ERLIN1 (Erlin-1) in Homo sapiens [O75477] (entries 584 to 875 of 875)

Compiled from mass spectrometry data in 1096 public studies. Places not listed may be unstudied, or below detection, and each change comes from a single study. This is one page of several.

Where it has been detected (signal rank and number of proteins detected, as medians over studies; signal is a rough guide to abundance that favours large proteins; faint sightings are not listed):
KCNR cells [#3600 of 8700 (1 study)]
HEK293 Flp-In cells [#3500 of 8400 (1 study)]
epidermis of skin equivalent [#2300 of 3700 (1 study)]
olfactory bulb [#2200 of 3300 (1 study)]
high-grade glioma [#2600 of 4600 (1 study)]
KBM-7 cells [#3400 of 7500 (1 study)]
colorectal adenoma [#2800 of 5200 (2 studies, 2400 to 3300)]
VCaP cells [#3100 of 6300 (2 studies, 3000 to 3100)]
skin [#2600 of 4500 (4 studies, 480 to 3600)]
brain organoids (Homo sapiens with Oropouche virus) [#2800 of 5200 (1 study)]
Huh7 xenograft tumor (Homo sapiens with Mus musculus) [#2600 of 4400 (1 study)]
SW48 cells [#2300 of 3400 (1 study)]
RS4;11 cells [#3000 of 5800 (1 study)]
SK-N-BE(2) cells (Homo sapiens with Human alphaherpesvirus 3) [#3000 of 5600 (1 study)]
MDA-MB-468 cells [#3300 of 6700 (3 studies, 2400 to 3400)]
ileum [#2400 of 3500 (1 study)]
platelets [#2400 of 3500 (3 studies, 2100 to 2400)]
AMO-1 cells [#2900 of 5300 (1 study)]
hematopoietic stem cells [#2400 of 3500 (1 study)]
cervical squamous cell carcinoma cells [#3200 of 6300 (1 study)]
HEL cells [#3000 of 5500 (1 study)]
medulloblastoma tumor [#3700 of 8300 (1 study)]
lung adenocarcinoma cells [#3500 of 7100 (2 studies, 1400 to 5600)]
SK-N-BE(2)-C cells [#2800 of 4700 (1 study)]
MM.1S cells [#3200 of 5900 (5 studies, 1700 to 5100)]
SKOV3-IP1 cells [#3300 of 6300 (1 study)]
bronchial epithelial cells (Homo sapiens with Severe acute respiratory syndrome-related coronavirus) [#3100 of 5400 (1 study)]
OVSAHO cells [#3000 of 5000 (1 study)]
AGS cells [#3100 of 5300 (3 studies, 2900 to 3800)]
LNCaP cells [#3500 of 6400 (4 studies, 1400 to 4100)]
QBI-293 cells [#3600 of 7000 (1 study)]
bronchial epithelial cells (Homo sapiens with Severe acute respiratory syndrome coronavirus 2) [#3200 of 5400 (1 study)]
aortic smooth muscle cells [#3200 of 5300 (1 study)]
SK-OV-3 cells [#3000 of 4900 (2 studies, 2900 to 3100)]
ovarian carcinoma [#2900 of 4400 (1 study)]
cerebral cortex [#3400 of 6200 (2 studies, 2900 to 4000)]
CaOV3 cells [#3100 of 5000 (1 study)]
dental pulp stem cells [#2900 of 4400 (1 study)]
iPSC-derived microglia [#3700 of 6700 (2 studies, 2800 to 4600)]
OCI-Ly1 cells [#4100 of 7900 (1 study)]
choroid plexus organoids [#3600 of 6300 (1 study)]
Merkel cell carcinoma xenograft tumor (Homo sapiens with Mus musculus) [#4700 of 11000 (1 study)]
CA1 region of hippocampus [#3400 of 5300 (1 study)]
hippocampus [#3400 of 5300 (1 study)]
brain [#3300 of 5100 (3 studies, 1100 to 4100)]
heart left ventricle [#3800 of 6800 (2 studies, 3800 to 3900)]
entorhinal cortex [#3300 of 4800 (1 study)]
left ventricle [#3900 of 6700 (2 studies, 2900 to 4800)]
temporal cortex [#3500 of 5300 (1 study)]
kidney tubules [#3400 of 5000 (1 study)]
lymphoma cell lines [#4700 of 9100 (1 study)]
substantia nigra [#3600 of 5200 (1 study)]
blastocyst [#3800 of 5800 (1 study)]
Flp-In 293 cells [#4500 of 7700 (1 study)]
CD8+ CAR-T cells [#4100 of 6400 (1 study)]
NCI-H929 cells [#4800 of 8500 (1 study)]
COR-L24 cells [#4800 of 8500 (1 study)]
RC-K8 cells [#4600 of 7800 (1 study)]
melanoma [#4700 of 7400 (2 studies, 4300 to 5100)]
OPM-2 cells [#5000 of 8100 (1 study)]
LP-1 cells [#5100 of 8100 (1 study)]

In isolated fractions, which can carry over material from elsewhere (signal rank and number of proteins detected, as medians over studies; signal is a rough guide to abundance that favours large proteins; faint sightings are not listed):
HEK293T cells, REEP5-positive ER membrane vesicles [#21 of 3700 (1 study)]
HEK293T cells, SEC61b-positive ER membrane vesicles [#78 of 1700 (1 study)]
HEK293T cells, microsomes [#210 of 6400 (1 study)]
HEK293 cells, polysome fractions 9-10 [#150 of 2900 (1 study)]
Caco-2 cells, membranes [#160 of 2600 (1 study)]
melanoma cells, 40S ribosomal subunits [#74 of 460 (1 study)]
MDA-MB-231 cells, membranes [#240 of 4300 (1 study)]
SHEP21N cells, membranes [#250 of 3200 (1 study)]
rhabdomyosarcoma cells, membranes [#300 of 4500 (1 study)]
MOLM-13 cells, mitochondria [#210 of 2100 (1 study)]
myoblasts, membranes [#270 of 3000 (1 study)]
MRC-5 cells, membranes [#270 of 2800 (1 study)]
IMR-90 cells, insoluble fraction [#450 of 7300 (1 study)]
lung adenocarcinoma cell lines, membranes [#260 of 2200 (1 study)]
foreskin fibroblasts, nucleus [#380 of 4500 (1 study)]
RPE-1 cells, cell-derived extracellular matrix [#200 of 1200 (1 study)]
HEK293T cells, lysosomes [#310 of 2700 (1 study)]
HEK293 cells, polysome fractions 11-20 [#290 of 2300 (1 study)]
fibroblasts, organelles [#510 of 6700 (1 study)]
K562 cells, SMA-resistant membranes [#170 of 710 (1 study)]
engineered vascular tissue, ECM-enriched extract (guanidine) [#580 of 7800 (1 study)]
glioblastoma cells, mitochondria-associated membranes [#570 of 7500 (1 study)]
iPSC-derived cardiac fibroblast matrix, decellularized extracellular matrix [#500 of 5700 (1 study)]
fibroblasts, organelles (Homo sapiens with Murine respirovirus) [#560 of 6700 (1 study)]
liver, microsomes [#440 of 3800 (1 study)]
Huh7 cells, polysomes [#240 of 1100 (1 study)]
liver, RIPA-insoluble fraction [#300 of 1600 (1 study)]
fibroblasts, mitochondria-enriched membranes [#420 of 3100 (1 study)]
A549 cells, early endosomes (Homo sapiens with Influenza A virus) [#660 of 7400 (1 study)]
skin, amyloid fibril extract [#330 of 1900 (1 study)]
IMR-5 cells, plasma membrane [#520 of 4500 (1 study)]
KG-1a cells, SMA-resistant membranes [#420 of 2700 (1 study)]
lung fibroblasts, extracellular matrix [#240 of 850 (1 study)]
trophectoderm stem cells, nanovesicles [#380 of 2100 (1 study)]
LAPC-4 cells, extracellular vesicles [#620 of 5600 (1 study)]
HCT116 cells, membranes [#410 of 2400 (1 study)]
PNT2 cells, membranes [#480 of 3000 (1 study)]
A549 cells, late endosomes (Homo sapiens with Influenza A virus) [#760 of 7200 (1 study)]
dermal fibroblasts, extracellular matrix [#340 of 1400 (1 study)]
SH-SY5Y cells, extracellular neuromelanin-like granules [#410 of 1900 (1 study)]
MDA-MB-231 cells, nucleus [#650 of 4600 (1 study)]
fibroblasts, mitochondria [#460 of 2300 (1 study)]
fibroblasts, nucleus (Homo sapiens with Murine respirovirus) [#800 of 6600 (1 study)]
Kelly cells, plasma membrane [#570 of 3400 (1 study)]
Ewing sarcoma xenograft tumors, plasma membrane (Homo sapiens with Mus musculus) [#420 of 1800 (1 study)]
HL-60 cells, SMA-resistant membranes [#370 of 1400 (1 study)]
fibroblasts, nucleus [#820 of 6600 (1 study)]
PLB-985 cells, extracellular vesicles [#390 of 1400 (1 study)]
liver, low-speed pellet [#640 of 3600 (1 study)]
NGP cells, plasma membrane [#780 of 5500 (1 study)]
U2OS cells, chromatin [#590 of 3100 (1 study)]
liver, RIPA-soluble fraction [#500 of 2200 (1 study)]
U2OS cells, mitochondria-enriched membranes [#680 of 3900 (1 study)]
PLB-985 cells, extracellular vesicles (Homo sapiens with Aspergillus fumigatus) [#440 of 1500 (1 study)]
Huh7 cells, cytoplasm [#860 of 5700 (1 study)]
RS4;11 cells, cell surface [#570 of 2400 (1 study)]
U2OS cells, mitochondria [#540 of 2100 (1 study)]
retinal pigment epithelium, mitochondria-enriched fraction [#760 of 4100 (1 study)]
SK-N-AS cells, plasma membrane [#790 of 4400 (1 study)]
NLF cells, plasma membrane [#790 of 4300 (1 study)]
TOM-1 cells, cell surface [#580 of 2300 (1 study)]
NCCIT cells, membranes [#710 of 3400 (1 study)]
engineered vascular tissue, soluble extract [#1100 of 8100 (1 study)]
neuroblastoma xenograft, plasma membrane [#750 of 3300 (1 study)]
ARPE-19 cells, late endosomes [#640 of 2400 (1 study)]
Huh7 cells, nucleus [#880 of 4200 (1 study)]
K562 cells, lysosomes [#840 of 3700 (1 study)]
HCT116 cells, mitochondria [#730 of 2700 (1 study)]
SH-SY5Y cells, plasma membrane [#960 of 4600 (1 study)]
pancreatic cancer cell lines, nucleus [#750 of 2800 (1 study)]
HEK293 cells, mitochondria [#1200 of 7000 (2 studies, 1000 to 1400)]
SK-N-BE(2)-C cells, plasma membrane [#1000 of 4900 (1 study)]
umbilical vein endothelial cells, mitochondria [#800 of 2900 (1 study)]
angular gyrus, sarkosyl-insoluble fraction [#1300 of 7500 (1 study)]
virions (Zaire ebolavirus with Homo sapiens) [#870 of 3300 (1 study)]
HCT116 cells, nucleus [#1100 of 4700 (1 study)]
BEAS-2B cells, cytoplasm [#970 of 3800 (1 study)]
vascular smooth muscle cells, extracellular vesicles [#980 of 3900 (1 study)]
K562 cells, mitochondria [#900 of 3100 (1 study)]
RPE1 cells, chromatin [#1100 of 4600 (1 study)]
metastatic melanoma tissue, extracellular vesicles [#1300 of 6000 (1 study)]
induced pluripotent stem cells, mitochondria-enriched membranes [#950 of 3300 (1 study)]
HEK293F cells, microsomes [#980 of 3500 (1 study)]
K562 cells, lysosomal insoluble fraction [#1000 of 3600 (1 study)]
PC-3 cells, extracellular vesicles [#1000 of 3600 (1 study)]
U2OS cells, mitochondrial membranes [#1100 of 3600 (1 study)]
bronchial epithelial cells, mucus [#1100 of 4000 (1 study)]
16HBE14o- cells, microvesicles [#1100 of 3800 (1 study)]
foreskin fibroblasts, cytoplasm [#1500 of 5900 (1 study)]

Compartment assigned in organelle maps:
endoplasmic reticulum [U2OS cells, Flp-In 293 cells, MRC-5 cells, fibroblasts, liver, HEK293 cells, THP-1 cells, iNeurons, CFBE41o- cells, A549 cells]

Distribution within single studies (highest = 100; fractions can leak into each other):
BT-549 cells 100, HCC1569 cells 93, HCC1187 cells 66, MCF7 cells 63, down to SK-BR-3 cells 39
CAL-51 cells 100, T47D cells 83, HCC1143 cells 82, HCC38 cells 73, down to SUM149PT cells 50
MDA-MB-231 cells 100, BT-549 cells 83, SUM185PE cells 58, MDA-MB-453 cells 49, down to HCC1937 cells 40
hepatocytes 100, Kupffer cells 25, hepatic stellate cells 24, liver sinusoidal endothelial cells 18
foreskin fibroblasts 100, embryoid bodies 49, induced pluripotent stem cells 43
foreskin fibroblasts 100, embryonic stem cells 51, embryoid bodies 51
TOM-1 cells cell surface 100, BV-173 cells cell surface 92, SEM cells cell surface 58, BEL-1 cells cell surface 51, down to EBV B lymphoblastoid cells cell surface 17
HL-60 cells 100, ML-2 cells 67, PL-21 cells 51, U-937 cells 49, down to SD-1 cells 2
RPMI-7951 cells 100, SH-4 cells 77, SK-MEL-3 cells 73, G-361 cells 47, down to SK-MEL-1 cells 45
SU.86.86 cells 100, KYSE-270 cells 71, TT cells 68, COR-L24 cells 26
Caco-2 cells membranes 100, PNT2 cells membranes 43, SK-BR-3 cells membranes 5
fractions of trophectoderm stem cells: nanovesicles 100, whole 22, extracellular vesicles 7
SK-N-AS cells 100, CAL-33 cells 59, Jurkat cells 41, HEK293T cells 34
RPE1 cells 100, U2OS cells 57, HCT116 cells 56, HEK293T cells 26
HLF cells 100, PLC/PRF/5 cells 95, HLE cells 94, SNU-387 cells 85, down to SNU-182 cells 11
NCI-H1975 cells 100, SK-MEL-2 cells 87, A431 cells 84, BLM cells 83, down to MCF7 cells 36
Panc 10.05 cells 100, PANC-1 cells 75, MIA PaCa-2 cells 55, AsPC-1 cells 47, down to SW1990 cells 43
HLF cells 100, PLC/PRF/5 cells 96, HLE cells 94, SNU-387 cells 86, down to SNU-182 cells 11
IGROV1 cells 100, ES-2 cells 84, JHOC-5 cells 83, A2780 cells 76, down to KURAMOCHI cells 34
NOMO-1 cells 100, MOLM-16 cells 21, K562 cells 12
fractions of HEK293T cells: REEP5-positive ER membrane vesicles 100, microsomes 9, whole 3
fractions of HEK293T cells: SEC61b-positive ER membrane vesicles 100, microsomes 17, whole 6
fractions of MDA-MB-231 cells: motile vesicles 100, large extracellular vesicles 47, blebbisomes 34, small extracellular vesicles 3

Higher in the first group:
EBV infection (4 days) vs uninfected — primary B cells isolated from human peripheral blood and cultured — 1.7× (n=3)
EBV infection (7 days) vs uninfected — primary B cells isolated from human peripheral blood and cultured — 2× (n=3)
EBV infection (14 days) vs uninfected — primary B cells isolated from human peripheral blood and cultured — 2.1× (n=3)
EBV infection (28 days) vs uninfected — primary B cells isolated from human peripheral blood and cultured — 2.1× (n=3)
ARDS vs healthy control — sorted CD14++CD16- classical blood monocytes of adults — 4× (n=4)
adipogenic differentiation (14 days) vs undifferentiated — human bone marrow-derived mesenchymal stromal cells expanded in culture — 2.1× (n=5)
day 25 vs day 0 of differentiation — human cerebral organoids derived from stem cells — 1.6× (n=4)
interferon gamma (600 ng/ml, 48 h) vs DMSO vehicle control — colorectal cancer patient-derived organoid cells expanded in culture — 1.6× (n=3)
Torin plus ATR inhibitor vs Torin alone — cultured human cells (FamC set) — 1.5× (n=4)
FBL knockdown vs scrambled control, 96 h — cultured human cells — 1.4× (n=3)
toxic epidermal necrolysis vs healthy skin — pan-cytokeratin-positive keratinocytes laser-microdissected from FFPE skin biopsies of people — 1.5× (n=5)
MRPS27 knockout vs wild type — human HEK293 cells — 2.9× (n=4)
MG132 vs DMSO in complete medium — human HEK293T cells — 1.8× (n=4)
miR-940 overexpression vs control pre-miR transfection — human HT-1080 fibrosarcoma cells — 1.8× (n=4)
PSTK knockout vs wild type — human HT-1080 cells — 1.6× (n=5)
MERS-CoV infection (24 h) vs mock — human Huh7 hepatoma cells — 1.5× (n=3)
day 1 vs day 0 of neuronal differentiation — H9 human embryonic stem cells differentiating into induced neurons by NGN2 induction — 1.9× (n=2)
day 2 vs day 0 of neuronal differentiation — H9 human embryonic stem cells differentiating into induced neurons by NGN2 induction — 2.2× (n=2)
day 4 vs day 0 of neuronal differentiation — H9 human embryonic stem cells differentiating into induced neurons by NGN2 induction — 2× (n=2)
day 6 vs day 0 of neuronal differentiation — H9 human embryonic stem cells differentiating into induced neurons by NGN2 induction — 1.9× (n=2); this study has 6 more such comparisons
ATG12 knockout vs wild type — human H9 embryonic stem cell-derived induced neurons at day 20 of differentiation — 1.7× (n=4)
JC polyomavirus infection (day 14) vs mock infection — small extracellular vesicles from the supernatant of human iPSC-derived astrocytes — 2.4× (n=4)
JC polyomavirus infection (day 21) vs mock infection — small extracellular vesicles from the supernatant of human iPSC-derived astrocytes — 3.1× (n=4)
JC polyomavirus infection (day 28) vs mock infection — small extracellular vesicles from the supernatant of human iPSC-derived astrocytes — 2.6× (n=4)
day 4 of differentiation vs day 0 iPSCs — human Ff-I01 iPSCs differentiated into hepatocyte-like cells in 2D culture — 1.9× (n=2)
day 7 of differentiation vs day 0 iPSCs — human Ff-I01 iPSCs differentiated into hepatocyte-like cells in 2D culture — 2.4× (n=3)
day 9 of differentiation vs day 0 iPSCs — human Ff-I01 iPSCs differentiated into hepatocyte-like cells in 2D culture — 2.3× (n=3)
day 11 of differentiation vs day 0 iPSCs — human Ff-I01 iPSCs differentiated into hepatocyte-like cells in 2D culture — 3.1× (n=3); this study has 3 more such comparisons
hepatocellular carcinoma vs intrahepatic cholangiocarcinoma on normal liver — fresh-frozen tumour tissue from patients with liver or bile duct cancers — 1.9× (n=6)
compound T (48 h) vs DMSO — human LNCaP cells — 1.8× (n=3)
CL1-5 cell line vs CL1-0 cell line — membrane proteins from human lung adenocarcinoma cell lines — 2× (n=3)
stimulation (anti-CD3/CD28, IL-12, IL-18, 18 h) vs IL-2 only — IL-2 expanded human MAIT cells isolated from blood and cultured — 1.7× (n=4)
day 59 duct-like organoids vs day 13 pancreatic progenitors — pancreatic cells differentiated in vitro from human embryonic stem cell line HUES8 — 2.4× (n=3)
500 nM brequinar (7 days) vs DMSO — human PaTu-8902 pancreatic cancer cells — 1.5× (n=3)
day 18 vs day 0 of neuronal induction, 3D culture — human ReNcell neural stem cells differentiated into neurons — 1.4× (n=2)
miR-143 mimic vs scrambled control miRNA — primary human retinal endothelial cells — 1.8× (n=4)
retinoic acid in 10% FBS for 6 days vs undifferentiated — human SH-SY5Y neuroblastoma cells — 3.8× (n=3)
retinoic acid then retinoic acid plus TPA in 10% FBS for 6 days vs undifferentiated — human SH-SY5Y neuroblastoma cells — 2.3× (n=3)
retinoic acid in 3% FBS for 6 days vs undifferentiated — human SH-SY5Y neuroblastoma cells — 1.9× (n=3)
retinoic acid then retinoic acid plus TPA in 3% FBS for 6 days vs undifferentiated — human SH-SY5Y neuroblastoma cells — 2× (n=3)
2 days after wounding vs 1 day after wounding — full-thickness skin biopsies from leg wounds of healthy older adults — 1.6× (n=14)
7 days after wounding vs 1 day after wounding — full-thickness skin biopsies from leg wounds of healthy older adults — 1.5× (n=14)
periprosthetic joint infection vs non-infectious arthroplasty failure — sonicate fluid from arthroplasty components removed at revision surgery from people — 1.6× (n=24)
TNF plus cycloheximide (4 h) vs before treatment — culture supernatant of human THP-1 cells — 3.5× (n=4)
MVA infection (12 h) vs mock-infected (12 h) — PMA-differentiated human THP-1 macrophages — 1.5× (n=2)
MVA infection with cytosine arabinoside (12 h) vs mock-infected (12 h) — PMA-differentiated human THP-1 macrophages — 1.4× (n=2)

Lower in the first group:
24 h after induction vs uninduced, both DMSO vehicle — chromatin fraction of human BLaER1 cells — 1.7× (n=3)
triple-negative breast tumor vs matched adjacent non-tumor tissue — surgically resected breast tissue from patients with triple-negative breast cancer — 2× (n=9)
BT-549 triple-negative breast cancer cells vs non-tumorigenic MCF-10A cells — human BT-549 breast cancer cells vs human MCF-10A breast epithelial cells — 1.9× (n=9)
Torin vs DMSO — cultured human cells (FamC set) — 1.4× (n=4)
14 days of differentiation (PBS) vs undifferentiated — human neural stem cells differentiated in culture for 14 days vs human neural stem cells in culture — 1.5× (n=3)
30 days of differentiation vs undifferentiated stem cells — human neocortex-derived neuroepithelial stem cell cultures — 1.5× (n=3)
invasive carcinoma vs FOXJ1-negative epithelium — laser-microdissected epithelial cells from human fallopian tube lesions and high-grade serous carcinoma — 1.5× (n=6)
CSC-enriched spheroids in serum-free 3D culture vs adherent parental cells in serum-containing medium — human HCT116 colorectal cancer cells — 5.4× (n=3)
MLN4924 (2 µM, 24 h) vs DMSO — human HEK293T cells — 1.7× (n=3)
miR-34a vs negative control siRNA — human HEK293T cells — 1.3× (n=5)
LYSET knockout vs wild type — lysosomes purified from human HEK293T cells — 1.5× (n=3)
25 µM mitragynine (24 h) vs DMSO vehicle — human HT-29 colorectal adenocarcinoma cells — 1.6× (n=5)
ionizing radiation-induced senescence vs proliferating cells — human hTERT RPE-1 retinal pigment epithelial cells — 1.7× (n=4)
poliovirus (3 h) vs mock — polysomes isolated from human Huh7 cells — 1.9× (n=3)
poliovirus (4 h) vs mock — polysomes isolated from human Huh7 cells — 1.6× (n=3)
dengue virus 2 infection vs mock, in empty-vector control cells — human Huh7.5 hepatoma cells transduced with lentivirus — 2.2× (n=5)
9 days of differentiation vs undifferentiated iPSCs — human iPSC-derived NGN2-induced glial-free excitatory neurons (igNeurons) differentiated from iPSCs — 2× (n=3)
day 40 neurons vs undifferentiated iPSCs — human iPSC-derived NGN2-induced glial-free excitatory neurons (igNeurons) differentiated from iPSCs — quantified only in iPSC day 0 (n=3)
iPSC 201B7 vs parental dermal fibroblasts — human induced pluripotent stem cells 201B7 vs human dermal fibroblasts HDF1388 in culture — 3.8× (n=3)
day 60 vs day 5 of maturation, wild type — human iPSC-derived cardiomyocytes — 11× (n=3)
day 10 of neuronal differentiation vs undifferentiated iPSCs — human KOLF2.1J iPSCs differentiated into neurons in culture — 2× (n=5)
day 14 of neuronal differentiation vs undifferentiated iPSCs — human KOLF2.1J iPSCs differentiated into neurons in culture — 2.1× (n=5)
day 21 of neuronal differentiation vs undifferentiated iPSCs — human KOLF2.1J iPSCs differentiated into neurons in culture — 2.1× (n=5)
day 28 of neuronal differentiation vs undifferentiated iPSCs — human KOLF2.1J iPSCs differentiated into neurons in culture — 2.4× (n=5)
differentiation day 2 (48 h) vs proliferating myoblasts (day -1) — immortalized human KM155C25 skeletal muscle satellite cells — 1.6× (n=3)
differentiation day 3 (72 h) vs proliferating myoblasts (day -1) — immortalized human KM155C25 skeletal muscle satellite cells — 1.7× (n=3)
differentiation day 4 (96 h) vs proliferating myoblasts (day -1) — immortalized human KM155C25 skeletal muscle satellite cells — 1.9× (n=3)
hepatocellular carcinoma tumor vs adjacent non-tumor tissue — liver tissue from patients with hepatocellular carcinoma — 4.2× (n=124)
hepatocellular carcinoma tumor vs matched adjacent non-tumor tissue — liver tissue of hepatocellular carcinoma patients — 3.1× (n=8)
lymphocyte-rich hepatocellular carcinoma vs adjacent normal tissue — formalin-fixed paraffin-embedded liver tissue from patients with hepatocellular carcinoma — 2.1× (n=13)
day 15 of differentiation vs day 0, wild type — human LUHMES cells differentiated towards neurons in culture — 2.5× (n=3)
M1 macrophages vs monocytes — monocyte-derived myeloid cells from healthy human blood donors vs monocytes from healthy human blood donors — 1.8× (n=3)
M2 macrophages vs monocytes — monocyte-derived myeloid cells from healthy human blood donors vs monocytes from healthy human blood donors — 2.8× (n=3)
FGF2 (24 h) vs control — human MCF-7 breast cancer cells — 1.6× (n=3)
long-term estrogen-deprived (LTED) vs parental, both serum-starved and unstimulated — human MCF7 breast cancer cells — 2.3× (n=3)
long-term estrogen-deprived (LTED) cells in their own estrogen-free medium vs parental cells in normal medium — human MCF7 breast cancer cells — 2× (n=3)
long-term estrogen deprivation vs parental regular medium — human MCF7 breast cancer cells — 1.6× (n=3)
MDA-MB-231 triple-negative breast cancer cells vs non-tumorigenic MCF-10A cells — human MDA-MB-231 breast cancer cells vs human MCF-10A breast epithelial cells — 1.5× (n=9)
formalin-fixed paraffin-embedded vs fresh frozen preservation — WHO grade I meningioma tumour tissue from patients — 2.1× (n=8)
day 10 vs day 1 of differentiation, without IGF1 — primary human myotubes differentiated in culture from skeletal muscle myoblasts in serum-free medium — 1.5× (n=4)
day 10 vs day 1 of differentiation, with IGF1 — primary human myotubes differentiated in culture from skeletal muscle myoblasts in serum-free medium — 1.9× (n=4)
PC3 prostate cancer cells vs benign RWPE-1 cells, both in MEM — human PC3 prostate cancer cells vs human RWPE-1 benign prostate epithelial cells — 1.7× (n=3)
STAU1 knockdown vs control — human RD embryonal rhabdomyosarcoma cells — 1.8× (n=3)
differentiated vs undifferentiated, wild type — human SH-SY5Y neuroblastoma cells — 1.5× (n=3)
FT671 vs DMSO, undifferentiated — human SH-SY5Y neuroblastoma cells — 1.7× (n=3)
PMA-differentiated M0 macrophages vs undifferentiated THP-1 monocytes — PMA-differentiated human THP-1 macrophages vs human THP-1 cells — 1.6× (n=3)
prostratin vs untreated — human U1 promonocytic cells latently infected with HIV-1 — 1.6× (n=3)

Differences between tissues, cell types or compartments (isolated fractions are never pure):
embryonal carcinoma cells vs foreskin fibroblasts — Homo sapiens — 1.8× lower (n=3)
density fraction 7 (mitochondria-enriched EVs) vs fraction 4 (endo-lysosomal-enriched EVs) — extracellular vesicles isolated by density gradient from postmortem brain tissue of individuals with Alzheimer's disease — 1.8× higher (n=8)
isolated cerebral vessels vs bulk cortical tissue — cortical brain tissue of healthy adult humans — 5.5× higher (n=4)
fibroblasts vs embryonic stem cells — Homo sapiens — 3.1× higher (n=3)
fibroblasts vs iPSCs — Homo sapiens — 2.2× higher (n=3)
foreskin fibroblasts vs H9 embryonic stem cells — Homo sapiens — 1.4× higher (n=3)
foreskin fibroblasts vs HS980 embryonic stem cells — Homo sapiens — 1.9× higher (n=3)
nuclear vs cytoplasmic fraction, mock-infected — Homo sapiens foreskin fibroblasts — 6.5× higher (n=3)
nuclear fraction vs cytoplasmic fraction — Homo sapiens HEK293F cells — 2.3× higher (n=4)
microsomes vs cell lysate — human HEK293T cells expressing cleavable epitope-tagged REEP5 — 2.6× higher (n=3)
microsomes vs cell lysate — human HEK293T cells expressing cleavable epitope-tagged SEC61b — 2.3× higher (n=3)
hepatic stellate cells vs hepatocytes — Homo sapiens — 3.4× lower (n=3)
HepG2 cells vs PH5CH hepatocytes — Homo sapiens — 1.8× higher (n=3)
HLE cells vs PH5CH hepatocytes — Homo sapiens — 2.6× higher (n=3)
Huh-7 Lunet hepatoma cells vs HEK293 cells — Homo sapiens — quantified only in Huh-7 Lunet (n=4)
liver sinusoidal endothelial cells vs hepatocytes — Homo sapiens — 4.5× lower (n=3)
MoVes vs small EVs — extracellular vesicles from human MDA-MB-231 breast cancer cells — 40× higher (n=3)
monocytes vs CD8+ T cells — Homo sapiens — 7.8× higher (n=4)
hSYN1::dTomato+ neurons vs SOX2::EGFP+ progenitors at day 40 — Homo sapiens — 1.6× lower (n=3)
hSYN1::dTomato+ neurons vs SOX2::EGFP+ progenitors at day 60 — Homo sapiens — 1.7× lower (n=3)
hSYN1::dTomato+ neurons vs SOX2::EGFP+ progenitors at day 90 — Homo sapiens — 1.7× lower (n=3)
hSYN1::dTomato+ neurons vs SOX2::EGFP+ progenitors at day 120 — Homo sapiens — 1.3× lower (n=3)
SCC-25 cells vs HSC-6 cells — Homo sapiens — 2.9× higher (n=3)
extracellular vesicles vs whole cell lysate — Homo sapiens trophectoderm stem cells — 3× lower (n=6)

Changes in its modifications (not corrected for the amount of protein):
Y264 phosphotyrosine (O75477): ETC-159 (56 h) vs vehicle — orthotopic xenograft tumours of human HPAF-II pancreatic cancer cells in NSG mice — 1.9× lower (n=5)